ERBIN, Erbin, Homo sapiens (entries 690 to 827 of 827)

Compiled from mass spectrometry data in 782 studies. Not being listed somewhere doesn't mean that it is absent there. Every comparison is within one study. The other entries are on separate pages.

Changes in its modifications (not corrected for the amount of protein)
S1140 phosphorylation (Q96RT1): human retinal pigment epithelial cells; USP7 inhibitor (4 h) vs untreated: 1.4-fold higher (n=2)
S1144 phosphorylation (Q96RT1): human MIA PaCa-2 cells; 10% serum (10 min) vs untreated: 5.6-fold lower (n=4)
S1144 phosphorylation (Q96RT1): human ML-1 cells; 10% serum (10 min) vs untreated: 3.5-fold lower (n=4)
S1148 phosphorylation (Q96RT1): human DLD-1 cells; 10% serum (10 min) vs untreated: 23-fold higher (n=4)
S1158 phosphorylation (Q96RT1): human HCT116 cells; Salmonella infection (30 min) vs uninfected: 1.8-fold higher (n=3)
S1158 phosphorylation (Q96RT1): human HCT116 cells; Salmonella infection (2 h) vs uninfected: 1.7-fold higher (n=3)
S1158 phosphorylation (Q96RT1): human HepG2 cells; 10% serum (10 min) vs untreated: 1.9-fold higher (n=4)
S1158 phosphorylation (Q96RT1): human RPE1 epithelial cells; DYRK1B-SFB overexpression (doxycycline, 36 h) vs DYRK1B control line: 2.9-fold lower (n=2)
S1158 phosphorylation (Q96RT1): human SH-SY5Y neuroblastoma cells, serum-starved for 4 h; 1Ins analog (10 nM, 15 min) vs unstimulated: 1.6-fold higher (n=6)
S1158 phosphorylation (Q96RT1): human skin-derived mast cells cultured from skin; SCF (8 min) vs untreated: quantified only in SCF 8 min (n=3)
S1158 phosphorylation (Q96RT1): human T24 bladder cancer cells; hypoxia and glucose deprivation vs normoxia and glucose-replete: 3.3-fold higher (n=3)
S1158 phosphorylation (Q96RT1): human U251 glioblastoma cells; 10 µM L41 (72 h) vs untreated: 1.8-fold higher (n=4)
S1165 phosphorylation (Q96RT1): human ML-1 cells; 10% serum (10 min) vs untreated: 3.7-fold lower (n=4)
S1165 phosphorylation (Q96RT1): human PANC-1 pancreatic carcinoma cells; vvDD-IL2 vaccinia virus infection vs mock: 1.5-fold lower (n=4)
S1165 phosphorylation (Q96RT1): human SW620 colorectal carcinoma cells; regorafenib, selumetinib, vemurafenib and GDC-0994 combination vs vehicle: 3.4-fold lower (n=2)
S1168 phosphorylation (Q96RT1): human PANC-1 pancreatic carcinoma cells; vvDD-IL2 vaccinia virus infection vs mock: 1.3-fold lower (n=4)
S1179 phosphorylation (Q96RT1): human DLD-1 cells; 10% serum (10 min) vs untreated: 5.6-fold lower (n=4)
S1179 phosphorylation (Q96RT1): human ML-1 cells; 10% serum (10 min) vs untreated: 180-fold lower (n=4)
S1179 phosphorylation (Q96RT1): human retinal pigment epithelial cells; USP7 inhibitor (4 h) vs untreated: 1.6-fold higher (n=2)
S1179 phosphorylation (Q96RT1): differentiated human SGBS adipocytes at day 12; 2 µM rosiglitazone vs solvent control: 10-fold lower (n=4)
S1179 phosphorylation (Q96RT1): differentiated human SGBS adipocytes at day 12 vs human SGBS preadipocytes; differentiated adipocytes (solvent) vs preadipocytes: 11-fold higher (n=4)
S1179 phosphorylation (Q96RT1): human skin-derived mast cells cultured from skin; SCF (30 min) vs untreated: 2.2-fold higher (n=3)
S1179 phosphorylation (Q96RT1): human skin-derived mast cells cultured from skin; SCF (8 min) vs untreated: 6.2-fold higher (n=3)
S1179 phosphorylation (Q96RT1): human skin-derived mast cells cultured from foreskin tissue; SCF (30 min) vs untreated: 2.2-fold higher (n=3)
S1179 phosphorylation (Q96RT1): human T24 bladder cancer cells; hypoxia and glucose deprivation vs normoxia and glucose-replete: 3-fold higher (n=3)
S1182 phosphorylation (Q96RT1): human pluripotent stem cells differentiating into cerebral organoids; 8 days vs 0 min of differentiation: 2.6-fold higher (n=4)
S1286 phosphorylation (Q96RT1): human 5637 bladder cancer cells; hypoxia and glucose deprivation vs normoxia and glucose-replete: 4.3-fold higher (n=3)
S1286 phosphorylation (Q96RT1): human cardiac myocytes (HCM) in culture; 10% serum (10 min) vs untreated: 1.6-fold lower (n=4)
S1286 phosphorylation (Q96RT1): human HCT116 cells; Salmonella infection (30 min) vs uninfected: 1.8-fold higher (n=3)
S1286 phosphorylation (Q96RT1): human OVCAR5 ovarian cancer cells; cisplatin for 24 h vs untreated, V5-CT45 cells: 3.3-fold lower (n=4)
S1286 phosphorylation (Q96RT1): human OVCAR-8 ovarian cancer cells; brigatinib (2.5 µM, 1 h) vs untreated: 1.9-fold lower (n=3)
S1286 phosphorylation (Q96RT1): human OVCAR-8 ovarian cancer cells; brigatinib (2.5 µM, 24 h) vs untreated: 1.9-fold lower (n=3)
S1286 phosphorylation (Q96RT1): human T24 bladder cancer cells; hypoxia and glucose deprivation vs normoxia and glucose-replete: 2.6-fold higher (n=3)
S1286 phosphorylation (Q96RT1): human U251 glioblastoma cells; 10 µM ALGERNON (72 h) vs untreated: 1.6-fold lower (n=4)
S1310 phosphorylation (Q96RT1): human HaCaT cells; 10% serum (10 min) vs untreated: 2.3-fold lower (n=4)
S403 phosphorylation (Q96RT1): human cardiac myocytes (HCM) in culture; 10% serum (10 min) vs untreated: 2.6-fold lower (n=4)
S403 phosphorylation (Q96RT1): human ML-1 cells; 10% serum (10 min) vs untreated: 3.4-fold higher (n=4)
S440 phosphorylation (Q96RT1): washed blood platelets from healthy adult volunteers; CRP-XL (10 µg/ml, 5 min) vs resting: 1.3-fold lower (n=5)
S440 phosphorylation (Q96RT1): human PANC-1 pancreatic carcinoma cells; vvDD-IL2 vaccinia virus infection vs mock: 1.3-fold lower (n=4)
S440 phosphorylation (Q96RT1): human retinal pigment epithelial cells; USP7 inhibitor (2 h) vs untreated: 1.5-fold higher (n=3)
S444 phosphorylation (Q96RT1): human pluripotent stem cells differentiating into cerebral organoids; 8 days vs 0 min of differentiation: 1.6-fold higher (n=4)
S557 phosphorylation (Q96RT1): human ML-1 cells; 10% serum (10 min) vs untreated: 1.7-fold lower (n=4)
S562 phosphorylation (Q96RT1): human BL-2 Burkitt lymphoma cells; 30 min anti-IgM stimulation vs unstimulated, both with DMSO solvent: 2-fold higher (n=2)
S562 phosphorylation (Q96RT1): human DLD-1 cells; 10% serum (10 min) vs untreated: 42-fold higher (n=4)
S569 phosphorylation (Q96RT1): human BL-2 Burkitt lymphoma cells; 30 min anti-IgM stimulation vs unstimulated, both with DMSO solvent: 1.7-fold higher (n=2)
S569 phosphorylation (Q96RT1): human cardiac myocytes (HCM) in culture; 10% serum (10 min) vs untreated: 5.5-fold higher (n=4)
S569 phosphorylation (Q96RT1): human DLD-1 cells; 10% serum (10 min) vs untreated: 3.4-fold higher (n=4)
S569 phosphorylation (Q96RT1): human OVCAR5 ovarian cancer cells; cisplatin for 24 h vs untreated, V5-CT45 cells: quantified only in CT45 untreated (n=4)
S598 phosphorylation (Q96RT1): washed blood platelets from healthy adult volunteers; CRP-XL (10 µg/ml, 5 min) vs resting: 1.4-fold lower (n=5)
S598 phosphorylation (Q96RT1): human PANC-1 pancreatic carcinoma cells; vvDD-IL2 vaccinia virus infection vs mock: 1.5-fold lower (n=4)
S620 phosphorylation (Q96RT1): human cardiac myocytes (HCM) in culture; 10% serum (10 min) vs untreated: 2.9-fold higher (n=4)
S620 phosphorylation (Q96RT1): human HaCaT cells; 10% serum (10 min) vs untreated: 2.2-fold higher (n=4)
S620 phosphorylation (Q96RT1): human HCT116 cells; Salmonella infection (30 min) vs uninfected: 3.1-fold lower (n=3)
S620 phosphorylation (Q96RT1): human HCT116 cells; Salmonella infection (2 h) vs uninfected: 3.3-fold lower (n=3)
S630 phosphorylation (Q96RT1): human BL-2 Burkitt lymphoma cells; 30 min anti-IgM stimulation vs unstimulated, both with DMSO solvent: 1.8-fold higher (n=2)
S642 phosphorylation (Q96RT1): human A549 cells; HBSS starvation (1 h) vs fed DMEM: 1.5-fold lower (n=6)
S642 phosphorylation (Q96RT1): human foreskin fibroblast HFF-1 cells; monkeypox virus infection (24 h) vs mock: 1.5-fold lower (n=5)
S642 phosphorylation (Q96RT1): human U251 glioblastoma cells; 10 µM L41 (72 h) vs untreated: 3.2-fold higher (n=4)
S714 phosphorylation (Q96RT1): human PANC-1 pancreatic carcinoma cells; vvDD-IL2 vaccinia virus infection vs mock: 1.4-fold lower (n=4)
S715 phosphorylation (Q96RT1): human OVCAR5 ovarian cancer cells; cisplatin for 24 h vs untreated, V5 control cells: quantified only in V5 cisplatin 24h (n=4)
S715 phosphorylation (Q96RT1): human OVCAR5 ovarian cancer cells; cisplatin for 24 h vs untreated, V5-CT45 cells: quantified only in CT45 cisplatin 24h (n=4)
S715 phosphorylation (Q96RT1): human PANC-1 pancreatic carcinoma cells; vvDD-IL2 vaccinia virus infection vs mock: 1.3-fold lower (n=4)
S794 phosphorylation (Q96RT1): human HaCaT cells; 10% serum (10 min) vs untreated: 1.7-fold lower (n=4)
S794 phosphorylation (Q96RT1): human RPE-1 retinal pigment epithelial cells; kinase-dead DYRK1A(K188R)-SFB vs wild-type DYRK1A-SFB overexpression: 3.3-fold higher (n=4)
S800 phosphorylation (Q96RT1): human PANC-1 pancreatic carcinoma cells; vvDD-IL2 vaccinia virus infection vs mock: 2.5-fold lower (n=4)
S832 phosphorylation (Q96RT1): human PANC-1 pancreatic carcinoma cells; vvDD-IL2 vaccinia virus infection vs mock: 1.4-fold lower (n=4)
S841 phosphorylation (Q96RT1): human OVCAR5 ovarian cancer cells; cisplatin for 24 h vs untreated, V5 control cells: 1.7-fold higher (n=4)
S841 phosphorylation (Q96RT1): human OVCAR5 ovarian cancer cells; cisplatin for 24 h vs untreated, V5-CT45 cells: 1.8-fold higher (n=4)
S844 phosphorylation (Q96RT1): human OVCAR5 ovarian cancer cells; cisplatin for 24 h vs untreated, V5 control cells: 1.9-fold higher (n=4)
S844 phosphorylation (Q96RT1): human OVCAR5 ovarian cancer cells; cisplatin for 24 h vs untreated, V5-CT45 cells: 2.6-fold higher (n=4)
S852 phosphorylation (Q96RT1): human 5637 bladder cancer cells; hypoxia and glucose deprivation vs normoxia and glucose-replete: 1.8-fold higher (n=3)
S852 phosphorylation (Q96RT1): human 59M ovarian cancer cells; CT45 siRNA vs control siRNA, carboplatin: 1.7-fold lower (n=4)
S852 phosphorylation (Q96RT1): human A549-ACE2 cells; SARS-CoV-2 infection (24 h) vs mock: 1.9-fold lower (n=3)
S852 phosphorylation (Q96RT1): human BL-2 Burkitt lymphoma cells; 30 min anti-IgM stimulation vs unstimulated, both with DMSO solvent: 1.5-fold lower (n=2)
S852 phosphorylation (Q96RT1): human DLD-1 cells; 10% serum (10 min) vs untreated: 2.8-fold lower (n=4)
S852 phosphorylation (Q96RT1): human Jurkat T cells; activation for 6 h vs unstimulated: 2.2-fold lower (n=3)
S852 phosphorylation (Q96RT1): human Jurkat T cells; activation for 18 h vs unstimulated: 1.7-fold lower (n=3)
S852 phosphorylation (Q96RT1): human OVCAR-8 ovarian cancer cells; brigatinib (2.5 µM, 24 h) vs untreated: 2.6-fold lower (n=3)
S852 phosphorylation (Q96RT1): human PANC-1 pancreatic carcinoma cells; vvDD-IL2 vaccinia virus infection vs mock: 2.4-fold lower (n=4)
S852 phosphorylation (Q96RT1): differentiated human SGBS adipocytes at day 12; 2 µM rosiglitazone vs solvent control: 12-fold lower (n=4)
S852 phosphorylation (Q96RT1): differentiated human SGBS adipocytes at day 12 vs human SGBS preadipocytes; differentiated adipocytes (solvent) vs preadipocytes: 15-fold higher (n=4)
S852 phosphorylation (Q96RT1): human pluripotent stem cells differentiating into cerebral organoids; 4 days vs 0 min of differentiation: 1.6-fold higher (n=4)
S852 phosphorylation (Q96RT1): human pluripotent stem cells differentiating into cerebral organoids; 8 days vs 0 min of differentiation: 1.9-fold higher (n=4)
S852 phosphorylation (Q96RT1): human U251 glioblastoma cells; 10 µM ALGERNON (72 h) vs untreated: 1.8-fold lower (n=4)
S857 phosphorylation (Q96RT1): human A549-ACE2 cells; SARS-CoV-2 infection (24 h) vs mock: 1.6-fold higher (n=3)
S857 phosphorylation (Q96RT1): human foreskin fibroblast HFF-1 cells; monkeypox virus infection (24 h) vs mock: 2.9-fold higher (n=5)
S857 phosphorylation (Q96RT1): human MIA PaCa-2 pancreatic cancer cells; MRTX1257 (24 h) vs DMSO: 2.1-fold lower (n=4)
S857 phosphorylation (Q96RT1): human OVCAR5 ovarian cancer cells; cisplatin for 24 h vs untreated, V5-CT45 cells: 4-fold lower (n=4)
S857 phosphorylation (Q96RT1): human pancreatic ductal adenocarcinoma cells; copanlisib (24 h) vs vehicle control (24 h): 2.9-fold lower (n=3)
S857 phosphorylation (Q96RT1): human pancreatic ductal adenocarcinoma cells; copanlisib plus subasumstat (24 h) vs vehicle control (24 h): 2.7-fold lower (n=3)
S857 phosphorylation (Q96RT1): human RPE1 epithelial cells; DYRK1B-SFB overexpression (doxycycline, 36 h) vs DYRK1B control line: 1.9-fold lower (n=2)
S857 phosphorylation (Q96RT1): human RPE-1 retinal pigment epithelial cells; DYRK1A(WT)-SFB overexpression vs parental: 2.1-fold lower (n=4)
S857 phosphorylation (Q96RT1): human RPE-1 retinal pigment epithelial cells; kinase-dead DYRK1A(K188R)-SFB vs wild-type DYRK1A-SFB overexpression: 2-fold higher (n=4)
S857 phosphorylation (Q96RT1): human U251 glioblastoma cells; 10 µM ALGERNON (72 h) vs untreated: 1.6-fold higher (n=4)
S872 phosphorylation (Q96RT1): human cardiac myocytes (HCM) in culture; 10% serum (10 min) vs untreated: 1.7-fold lower (n=4)
S872 phosphorylation (Q96RT1): human HCT116 cells; Salmonella infection (30 min) vs uninfected: 3.5-fold higher (n=3)
S872 phosphorylation (Q96RT1): human HCT116 cells; Salmonella infection (2 h) vs uninfected: 1.6-fold higher (n=3)
S872 phosphorylation (Q96RT1): human HCT116 cells; Salmonella infection for 2 h vs 30 min: 1.9-fold lower (n=3)
S872 phosphorylation (Q96RT1): human HEK293 cells; 14H SGK inhibitor vs DMSO, both with IGF1: 1.7-fold higher (n=3)
S872 phosphorylation (Q96RT1): human ML-1 cells; 10% serum (10 min) vs untreated: 1.5-fold lower (n=4)
S872 phosphorylation (Q96RT1): human retinal pigment epithelial cells; USP7 inhibitor (4 h) vs untreated: 1.5-fold higher (n=2)
S872 phosphorylation (Q96RT1): human retinal pigment epithelial cells; okadaic acid vs untreated: 1.5-fold higher (n=3)
S872 phosphorylation (Q96RT1): human RPE1 epithelial cells; DYRK1B-SFB overexpression (doxycycline, 36 h) vs DYRK1B control line: 1.9-fold higher (n=2)
S872 phosphorylation (Q96RT1): human pluripotent stem cells differentiating into cerebral organoids; 8 days vs 0 min of differentiation: 1.5-fold higher (n=4)
S872 phosphorylation (Q96RT1): human U251 glioblastoma cells; 10 µM L41 (72 h) vs untreated: 1.9-fold higher (n=4)
S915 phosphorylation (Q96RT1): human cardiac myocytes (HCM) in culture; 10% serum (10 min) vs untreated: 61-fold higher (n=4)
S932 phosphorylation (Q96RT1): human DLD-1 cells; 10% serum (10 min) vs untreated: 2.1-fold lower (n=4)
S932 phosphorylation (Q96RT1): human HaCaT cells; 10% serum (10 min) vs untreated: 2-fold lower (n=4)
S932 phosphorylation (Q96RT1): human HCT116 cells; Salmonella infection (30 min) vs uninfected: 2.8-fold higher (n=3)
S932 phosphorylation (Q96RT1): human HCT116 cells; Salmonella infection (2 h) vs uninfected: 1.6-fold higher (n=3)
S932 phosphorylation (Q96RT1): human HCT116 cells; Salmonella infection for 2 h vs 30 min: 1.8-fold lower (n=3)
S932 phosphorylation (Q96RT1): human PANC-1 pancreatic carcinoma cells; vvDD-IL2 vaccinia virus infection vs mock: 1.4-fold lower (n=4)
T1116 phosphorylation (Q96RT1): human A549 cells; HBSS starvation (1 h) vs fed DMEM: 1.8-fold lower (n=6)
T1116 phosphorylation (Q96RT1): human cardiac myocytes (HCM) in culture; 10% serum (10 min) vs untreated: 3.9-fold lower (n=4)
T1116 phosphorylation (Q96RT1): human DLD-1 cells; 10% serum (10 min) vs untreated: 1.6-fold lower (n=4)
T1116 phosphorylation (Q96RT1): human MIA PaCa-2 cells; 10% serum (10 min) vs untreated: 58-fold lower (n=4)
T1116 phosphorylation (Q96RT1): human PANC-1 pancreatic carcinoma cells; vvDD-IL2 vaccinia virus infection vs mock: 1.7-fold lower (n=4)
T485 phosphorylation (Q96RT1): human 5637 bladder cancer cells; hypoxia and glucose deprivation vs normoxia and glucose-replete: 2.1-fold higher (n=3)
T485 phosphorylation (Q96RT1): human RPE1 epithelial cells; DYRK1B-SFB overexpression (doxycycline, 36 h) vs DYRK1B control line: 1.8-fold higher (n=2)
T485 phosphorylation (Q96RT1): differentiated human SGBS adipocytes at day 12; 2 µM rosiglitazone vs solvent control: 1.9-fold lower (n=4)
T485 phosphorylation (Q96RT1): differentiated human SGBS adipocytes at day 12 vs human SGBS preadipocytes; differentiated adipocytes (solvent) vs preadipocytes: 5.9-fold higher (n=4)
T640 phosphorylation (Q96RT1): human cardiac myocytes (HCM) in culture; 10% serum (10 min) vs untreated: 3.6-fold higher (n=4)
T917 phosphorylation (Q96RT1): human HCT116 cells; Salmonella infection (30 min) vs uninfected: 2.4-fold higher (n=3)
T917 phosphorylation (Q96RT1): human HCT116 cells; Salmonella infection for 2 h vs 30 min: 1.8-fold lower (n=3)
Y1104 phosphorylation (Q96RT1): human H1975 lung adenocarcinoma cells; osimertinib-resistant AZR3 vs sensitive parental, both DMSO-treated: 2.1-fold lower (n=3)
Y1104 phosphorylation (Q96RT1): human H1975 lung adenocarcinoma cells; osimertinib-resistant AZR4 vs sensitive parental, both DMSO-treated: 3.4-fold lower (n=3)
Y1104 tyrosine phosphorylation (Q96RT1): human HBL1 B-cell lymphoma cells; CSK inhibitor (120 min) vs DMSO: 2-fold lower (n=3)
Y1104 phosphorylation (Q96RT1): human SW620 colorectal carcinoma cells; regorafenib, selumetinib, vemurafenib and GDC-0994 combination vs vehicle: 2.4-fold lower (n=2)
Y1104 tyrosine phosphorylation (Q96RT1): human TMD8 B-cell lymphoma cells expressing analog-sensitive CSK-T266G; 3-IB-PP1 (120 min) vs DMSO: 1.6-fold lower (n=2)
Y1293 phosphorylation (Q96RT1): human BT-474 cells; 10% serum (10 min) vs untreated: 2.4-fold lower (n=4)
Y884 phosphorylation (Q96RT1): human DLD-1 cells; 10% serum (10 min) vs untreated: 1.8-fold lower (n=4)
Y884 tyrosine phosphorylation (Q96RT1): human HBL1 B-cell lymphoma cells; CSK inhibitor (15 min) vs DMSO: 1.7-fold lower (n=3)
Y884 tyrosine phosphorylation (Q96RT1): human HBL1 B-cell lymphoma cells; CSK inhibitor (120 min) vs DMSO: 2.3-fold lower (n=3)
Y884 phosphorylation (Q96RT1): human K562 chronic myeloid leukemia cells and their imatinib-resistant derivative ImR; imatinib vs untreated in K562: 2.5-fold lower (n=4)
Y884 phosphorylation (Q96RT1): human MCF10A cells, confluent, 24 h after medium change; PTPRK knockout vs wild type: 1.5-fold higher (n=3)
Y884 phosphorylation (Q96RT1): human SW620 colorectal carcinoma cells; regorafenib, selumetinib, vemurafenib and GDC-0994 combination vs vehicle: 1.9-fold lower (n=2)
Y884 phosphotyrosine (Q96RT1): human TMD8 lymphoma cells expressing BTK; pirtobrutinib vs DMSO in wild-type BTK cells: 1.4-fold higher (n=2)
Y884 tyrosine phosphorylation (Q96RT1): human TMD8 B-cell lymphoma cells expressing analog-sensitive CSK-T266G; 3-IB-PP1 (120 min) vs DMSO: 1.6-fold lower (n=2)